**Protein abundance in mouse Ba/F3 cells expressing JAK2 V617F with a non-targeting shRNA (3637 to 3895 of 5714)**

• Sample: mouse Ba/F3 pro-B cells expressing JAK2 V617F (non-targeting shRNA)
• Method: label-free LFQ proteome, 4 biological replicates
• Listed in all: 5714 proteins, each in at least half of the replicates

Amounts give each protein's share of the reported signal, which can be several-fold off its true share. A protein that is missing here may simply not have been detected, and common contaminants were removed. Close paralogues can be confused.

Casc3 (Protein CASC3): 17 ppm; Pdcd2 (Programmed cell death protein 2): 17 ppm; Jagn1 (Protein jagunal homolog 1): 17 ppm; Pgpep1 (Pyroglutamyl-peptidase 1): 17 ppm; Bloc1s5 (Biogenesis of lysosome-related organelles complex 1 subunit 5): 17 ppm; Ankle2 (Ankyrin repeat and LEM domain-containing protein 2): 17 ppm; Man2c1 (Alpha-mannosidase 2C1): 17 ppm; Prmt9 (Protein arginine N-methyltransferase 9): 17 ppm; Atm (Serine-protein kinase ATM): 17 ppm; Med27 (Mediator of RNA polymerase II transcription subunit 27): 17 ppm.
Dph2 (2-(3-amino-3-carboxypropyl)histidine synthase subunit 2): 17 ppm; Rps6ka4 (Ribosomal protein S6 kinase alpha-4): 17 ppm; Fbxl15 (F-box/LRR-repeat protein 15): 17 ppm; Dhrs7 (Dehydrogenase/reductase SDR family member 7): 17 ppm; Chuk (Inhibitor of nuclear factor kappa-B kinase subunit alpha): 17 ppm; Exoc3 (Exocyst complex component 3): 17 ppm; Nat2 (Arylamine N-acetyltransferase 2): 17 ppm; Eps8l2 (Epidermal growth factor receptor kinase substrate 8-like protein 2): 17 ppm; Snapin (SNARE-associated protein Snapin): 17 ppm; Tada1 (Transcriptional adapter 1): 17 ppm.
Rab5b (Ras-related protein Rab-5B): 17 ppm; Ankmy2 (Ankyrin repeat and MYND domain-containing protein 2): 17 ppm; Specc1 (Cytospin-B): 17 ppm; Ahcyl2 (Putative adenosylhomocysteinase 3): 17 ppm; Atg4b (Cysteine protease ATG4B): 17 ppm; Gtf3c3 (General transcription factor IIIC, polypeptide 3): 17 ppm; Hnrnph3 (Heterogeneous nuclear ribonucleoprotein H3): 17 ppm; Trip11 (Thyroid hormone receptor interactor 11): 17 ppm; Vps39 (Vam6/Vps39-like protein): 17 ppm; Prpf18 (Pre-mRNA-splicing factor 18): 17 ppm.
Ecd (Protein ecdysoneless homolog): 17 ppm; Dyrk1a (Dual specificity tyrosine-phosphorylation-regulated kinase 1A): 17 ppm; Dgcr8 (Microprocessor complex subunit DGCR8): 17 ppm; Dennd4a (DENN domain containing 4A): 17 ppm; Dph1 (2-(3-amino-3-carboxypropyl)histidine synthase subunit 1): 17 ppm; Riok2 (Serine/threonine-protein kinase RIO2): 17 ppm; Rad54l (DNA repair and recombination protein RAD54-like): 17 ppm; Cdc26 (Anaphase-promoting complex subunit CDC26): 17 ppm; Fanci (Fanconi anemia group I protein homolog): 17 ppm; Dtd2 (D-aminoacyl-tRNA deacylase 2): 17 ppm.
Mrm3 (rRNA methyltransferase 3, mitochondrial): 16 ppm; Atg16l1 (Autophagy-related protein 16-1): 16 ppm; Mgat2 (Alpha-1,6-mannosyl-glycoprotein 2-beta-N-acetylglucosaminyltransferase): 16 ppm; Slc39a7 (Zinc transporter SLC39A7): 16 ppm; Mtpap (Poly(A) RNA polymerase, mitochondrial): 16 ppm; Nit1 (Deaminated glutathione amidase): 16 ppm; Qtrt1 (Queuine tRNA-ribosyltransferase catalytic subunit 1): 16 ppm; Pik3c3 (Phosphatidylinositol 3-kinase catalytic subunit type 3): 16 ppm; Sirt1 (NAD-dependent protein deacetylase sirtuin-1): 16 ppm; Fgd3 (FYVE, RhoGEF and PH domain-containing protein 3): 16 ppm.
Med29 (Mediator of RNA polymerase II transcription subunit 29): 16 ppm; Uhrf2 (E3 ubiquitin-protein ligase UHRF2): 16 ppm; Ptpre (Receptor-type tyrosine-protein phosphatase epsilon): 16 ppm; Mcat (Malonyl-CoA-acyl carrier protein transacylase, mitochondrial): 16 ppm; Cetn3 (Centrin-3): 16 ppm; Gatb (Glutamyl-tRNA(Gln) amidotransferase subunit B, mitochondrial): 16 ppm; Cds2 (Phosphatidate cytidylyltransferase 2): 16 ppm; Prune1 (Exopolyphosphatase PRUNE1): 16 ppm; Tamm41 (Phosphatidate cytidylyltransferase, mitochondrial): 16 ppm; Chd1l (Chromodomain-helicase-DNA-binding protein 1-like): 16 ppm.
Maz (Myc-associated zinc finger protein): 16 ppm; Mgat1 (Alpha-1,3-mannosyl-glycoprotein 2-beta-N-acetylglucosaminyltransferase): 16 ppm; Pigk (GPI-anchor transamidase): 16 ppm; Helz (Probable helicase with zinc finger domain): 16 ppm; rp9 (Retinitis pigmentosa 9 protein homolog): 16 ppm; Parp2 (Poly [ADP-ribose] polymerase 2): 16 ppm; Etnk1 (Ethanolamine kinase 1): 16 ppm; Armc1 (Armadillo repeat-containing protein 1): 16 ppm; Men1 (Menin): 16 ppm; Ercc4 (DNA repair endonuclease XPF): 16 ppm.
Hmox1 (Heme oxygenase 1): 16 ppm; Strn4 (Striatin-4): 16 ppm; Acot8 (Acyl-coenzyme A thioesterase 8): 16 ppm; Ddrgk1 (DDRGK domain-containing protein 1): 16 ppm; Cdc45 (Cell division control protein 45 homolog): 16 ppm; Tubgcp4 (Gamma-tubulin complex component 4): 16 ppm; Gins1 (DNA replication complex GINS protein PSF1): 16 ppm; Gtse1 (G2 and S phase-expressed protein 1): 16 ppm; Gon4l (GON-4-like protein): 16 ppm; Os9 (Protein OS-9): 16 ppm.
Sars2 (Serine--tRNA ligase, mitochondrial): 16 ppm; Akap8l (A-kinase anchor protein 8-like): 16 ppm; Uck1 (Uridine-cytidine kinase 1): 16 ppm; Rab27a (Ras-related protein Rab-27A): 16 ppm; Gtf2h2 (General transcription factor IIH subunit 2): 16 ppm; Ctdspl2 (CTD small phosphatase-like protein 2): 16 ppm; Lima1 (LIM domain and actin-binding protein 1): 16 ppm; Eaf1 (ELL-associated factor 1): 16 ppm; Czib (CXXC motif containing zinc binding protein): 16 ppm; Ythdc2 (3'-5' RNA helicase YTHDC2): 16 ppm.
Cog1 (Conserved oligomeric Golgi complex subunit 1): 16 ppm; Glipr2 (Golgi-associated plant pathogenesis-related protein 1): 16 ppm; Gopc (Golgi-associated PDZ and coiled-coil motif-containing protein): 16 ppm; Slmap (Sarcolemmal membrane-associated protein): 16 ppm; Yipf5 (Protein YIPF5): 16 ppm; Tmx4 (Thioredoxin-related transmembrane protein 4): 16 ppm; Aldh4a1 (Delta-1-pyrroline-5-carboxylate dehydrogenase, mitochondrial): 16 ppm; Med20 (Mediator of RNA polymerase II transcription subunit 20): 16 ppm; Wdr76 (WD repeat-containing protein 76): 16 ppm; Nfatc2ip (NFATC2-interacting protein): 16 ppm.
Sirt7 (NAD-dependent protein deacetylase sirtuin-7): 16 ppm; Stard4 (StAR-related lipid transfer protein 4): 16 ppm; Chmp2b (Charged multivesicular body protein 2b): 16 ppm; Ss18 (Protein SSXT): 16 ppm; Scarb2 (Lysosome membrane protein 2): 16 ppm; Cdkn2aipnl (CDKN2AIP N-terminal-like protein): 16 ppm; Echdc1 (Ethylmalonyl-CoA decarboxylase): 16 ppm; Irak3 (Interleukin-1 receptor-associated kinase 3): 16 ppm; Cuta (Protein CutA): 16 ppm; Elp6 (Elongator complex protein 6): 16 ppm.
Chmp6 (Charged multivesicular body protein 6): 16 ppm; Ep300 (Histone acetyltransferase p300): 16 ppm; Rptor (Regulatory-associated protein of mTOR): 16 ppm; Smarcal1 (SWI/SNF-related matrix-associated actin-dependent regulator of chromatin subfamily A-like protein 1): 16 ppm; Aen (Apoptosis-enhancing nuclease): 16 ppm; Rmnd5a (E3 ubiquitin-protein ligase RMND5A): 16 ppm; Mrpl14 (Large ribosomal subunit protein uL14m): 16 ppm; Mpc2 (Mitochondrial pyruvate carrier 2): 16 ppm; Eef1a2 (Elongation factor 1-alpha 2): 16 ppm; Arb2a (Cotranscriptional regulator ARB2A): 16 ppm.
Ctnna1 (Catenin alpha-1): 16 ppm; Cyp11a1 (Cholesterol side-chain cleavage enzyme, mitochondrial): 16 ppm; Mlycd (Malonyl-CoA decarboxylase, mitochondrial): 16 ppm; Nsun5 (28S rRNA (cytosine-C(5))-methyltransferase): 16 ppm; Rfx1 (MHC class II regulatory factor RFX1): 16 ppm; Rsrc1 (Serine/Arginine-related protein 53): 16 ppm; Armt1 (Damage-control phosphatase ARMT1): 16 ppm; Abcg1 (ATP-binding cassette sub-family G member 1): 16 ppm; Eef1akmt4-Ece2 (EEF1AKMT4-ECE2 readthrough transcript protein): 15 ppm; Commd1 (COMM domain-containing protein 1): 15 ppm.
Terf2ip (Telomeric repeat-binding factor 2-interacting protein 1): 15 ppm; Gosr1 (Golgi SNAP receptor complex member 1): 15 ppm; Mfsd1 (Lysosomal dipeptide transporter MFSD1): 15 ppm; Synj1 (Synaptojanin-1): 15 ppm; Cyfip2 (Cytoplasmic FMR1-interacting protein 2): 15 ppm; Nfxl1 (Nuclear transcription factor, X-box binding-like 1): 15 ppm; Ldah (Lipid droplet-associated hydrolase): 15 ppm; Vps41 (Vacuolar protein sorting-associated protein 41 homolog): 15 ppm; Hira (Protein HIRA): 15 ppm; Gss (Glutathione synthetase): 15 ppm.
Foxk1 (Forkhead box protein K1): 15 ppm; Aim2 (Interferon-inducible protein AIM2): 15 ppm; Flad1 (FAD synthase): 15 ppm; Timm10b (Mitochondrial import inner membrane translocase subunit Tim10 B): 15 ppm; Aurka (Aurora kinase A): 15 ppm; Atf7 (Cyclic AMP-dependent transcription factor ATF-7): 15 ppm; Ubl7 (Ubiquitin-like protein 7): 15 ppm; Ncaph2 (Condensin-2 complex subunit H2): 15 ppm; Stk3 (Serine/threonine-protein kinase 3): 15 ppm; Ndufa11 (NADH dehydrogenase [ubiquinone] 1 alpha subcomplex subunit 11): 15 ppm.
Ube2h (Ubiquitin-conjugating enzyme E2 H): 15 ppm; Kdsr (3-ketodihydrosphingosine reductase): 15 ppm; Abcb10 (ATP-binding cassette sub-family B member 10, mitochondrial): 15 ppm; Bckdha (2-oxoisovalerate dehydrogenase subunit alpha, mitochondrial): 15 ppm; Scarb1 (Scavenger receptor class B member 1): 15 ppm; Ints10 (Integrator complex subunit 10): 15 ppm; Sp110 (Sp110 nuclear body protein): 15 ppm; Ugdh (UDP-glucose 6-dehydrogenase): 15 ppm; Gga1 (ADP-ribosylation factor-binding protein GGA1): 15 ppm; Spdl1 (Protein Spindly): 15 ppm.
Ranbp10 (Ran-binding protein 10): 15 ppm; Zfand1 (AN1-type zinc finger protein 1): 15 ppm; Rap2a (Ras-related protein Rap-2a): 15 ppm; Dhx33 (ATP-dependent RNA helicase DHX33): 15 ppm; Gtf3c2 (General transcription factor 3C polypeptide 2): 15 ppm; Fbxo3 (F-box only protein 3): 15 ppm; Lmf2 (Lipase maturation factor 2): 15 ppm; Glrx (Glutaredoxin-1): 15 ppm; Ube2f (NEDD8-conjugating enzyme UBE2F): 15 ppm; Pibf1 (Progesterone immunomodulatory binding factor 1): 15 ppm.
Galnt2 (Polypeptide N-acetylgalactosaminyltransferase 2): 15 ppm; Eif4enif1 (Eukaryotic translation initiation factor 4E transporter): 15 ppm; Rbck1 (RanBP-type and C3HC4-type zinc finger-containing protein 1): 15 ppm; Dpm3 (Dolichol-phosphate mannosyltransferase subunit 3): 15 ppm; Vps13d (Vacuolar protein sorting 13D): 15 ppm; Pitpnc1 (Cytoplasmic phosphatidylinositol transfer protein 1): 15 ppm; Polr2m (DNA-directed RNA polymerase II subunit GRINL1A): 15 ppm; Ndufaf7 (Protein arginine methyltransferase NDUFAF7, mitochondrial): 15 ppm; Stam2 (Signal transducing adapter molecule 2): 15 ppm; Nudt4/Nudt11/Nudt10 (Diphosphoinositol polyphosphate phosphohydrolase 2): 15 ppm.
Cog6 (Conserved oligomeric Golgi complex subunit 6): 15 ppm; Slc27a4 (Long-chain fatty acid transport protein 4): 15 ppm; Dzip3 (E3 ubiquitin-protein ligase DZIP3): 15 ppm; Psmc3ip (Homologous-pairing protein 2 homolog): 15 ppm; Znf771 (Zinc finger protein 771): 15 ppm, seen in 2 of 4; Hsf1 (Heat shock factor protein 1): 15 ppm; Mrpl22 (Large ribosomal subunit protein uL22m): 15 ppm; Rab9a (Ras-related protein Rab-9A): 15 ppm; Plekho2 (Pleckstrin homology domain-containing family O member 2): 15 ppm; Mrpl32 (Large ribosomal subunit protein bL32m): 15 ppm.
Dck (Deoxycytidine kinase): 15 ppm; Dtl (Denticleless protein homolog): 15 ppm; Mphosph6 (M-phase phosphoprotein 6): 15 ppm; Arl2bp (ADP-ribosylation factor-like protein 2-binding protein): 15 ppm; Nol7 (U3 small nucleolar RNA-associated protein NOL7): 15 ppm; Tbc1d23 (TBC1 domain family member 23): 15 ppm; Tspo (Translocator protein): 15 ppm, seen in 3 of 4; Naf1 (H/ACA ribonucleoprotein complex non-core subunit NAF1): 15 ppm; Cdk2ap1/Cdk2ap2 (Cyclin-dependent kinase 2-associated protein 1): 15 ppm, seen in 3 of 4; Fhod1 (FH1/FH2 domain-containing protein 1): 15 ppm.
Mcfd2 (Multiple coagulation factor deficiency protein 2 homolog): 15 ppm; Cnn2 (Calponin-2): 15 ppm; Hltf (Helicase-like transcription factor): 15 ppm; Rab13 (Ras-related protein Rab-13): 14 ppm, seen in 3 of 4; Smc6 (Structural maintenance of chromosomes protein 6): 14 ppm; Slc7a6 (Y+L amino acid transporter 2): 14 ppm; Mars2 (Methionine--tRNA ligase, mitochondrial): 14 ppm; Fam83h (Protein FAM83H): 14 ppm; Ints12 (Integrator complex subunit 12): 14 ppm; Mrpl43 (Large ribosomal subunit protein mL43): 14 ppm.
Dync1li2 (Cytoplasmic dynein 1 light intermediate chain 2): 14 ppm; Nom1 (Nucleolar MIF4G domain-containing protein 1): 14 ppm; Tut7 (Terminal uridylyltransferase 7): 14 ppm; Mapk12 (Mitogen-activated protein kinase 12): 14 ppm; Naa38 (N-alpha-acetyltransferase 38, NatC auxiliary subunit): 14 ppm; Setd3 (Actin-histidine N-methyltransferase): 14 ppm; Ctu1 (Cytoplasmic tRNA 2-thiolation protein 1): 14 ppm; Fastkd2 (FAST kinase domain-containing protein 2, mitochondrial): 14 ppm; Ccdc137 (Coiled-coil domain-containing protein 137): 14 ppm; Arid4b (AT-rich interactive domain-containing protein 4B): 14 ppm.
Slfn8 (Schlafen family member 8): 14 ppm; Aar2 (Protein AAR2 homolog): 14 ppm; Spag5 (Sperm-associated antigen 5): 14 ppm; Rabepk (Rab9 effector protein with kelch motifs): 14 ppm; Qsox2 (Sulfhydryl oxidase 2): 14 ppm; Rai1 (Retinoic acid-induced protein 1): 14 ppm; Slc33a1 (Acetyl-coenzyme A transporter 1): 14 ppm; Mrps14 (Small ribosomal subunit protein uS14m): 14 ppm; Spart (Spartin): 14 ppm; Derl1 (Derlin-1): 14 ppm.
Clec2d (C-type lectin domain family 2 member D): 14 ppm; Isoc2a (Isochorismatase domain-containing protein 2A): 14 ppm; Thoc7 (THO complex subunit 7 homolog): 14 ppm; Mrps11 (Small ribosomal subunit protein uS11m): 14 ppm; Fgfr1op2 (FGFR1 oncogene partner 2 homolog): 14 ppm; Serhl (Serine hydrolase-like protein): 14 ppm; Tmem9b (Transmembrane protein 9B): 14 ppm; Pycr1 (Pyrroline-5-carboxylate reductase 1, mitochondrial): 14 ppm; Tdp2 (Tyrosyl-DNA phosphodiesterase 2): 14 ppm; Ttf2 (Transcription termination factor 2): 14 ppm.
Chtop (Chromatin target of PRMT1 protein): 14 ppm; Glmn (Glomulin): 14 ppm; 1600014C10Rik (Protein C19orf12 homolog): 14 ppm; Hdac3 (Histone deacetylase 3): 14 ppm; Steep1 (STING ER exit protein): 14 ppm; Ntan1 (Protein N-terminal asparagine amidohydrolase): 14 ppm; Scaf1 (Splicing factor, arginine/serine-rich 19): 14 ppm; Get4 (Golgi to ER traffic protein 4 homolog): 14 ppm; Ppp6r2 (Serine/threonine-protein phosphatase 6 regulatory subunit 2): 14 ppm; Arsa (Arylsulfatase A): 14 ppm.
Osbpl3 (Oxysterol-binding protein-related protein 3): 14 ppm; C2cd2 (C2 domain-containing protein 2): 14 ppm; Lcor (Ligand dependent nuclear receptor corepressor): 14 ppm; Parp9 (Protein mono-ADP-ribosyltransferase PARP9): 14 ppm; Prmt6 (Protein arginine N-methyltransferase 6): 14 ppm; Usp1 (Ubiquitin carboxyl-terminal hydrolase 1): 14 ppm; Znf22 (Zinc finger protein 22): 14 ppm; Nmi (N-myc-interactor): 14 ppm, seen in 3 of 4; Parp4 (Protein mono-ADP-ribosyltransferase PARP4): 14 ppm.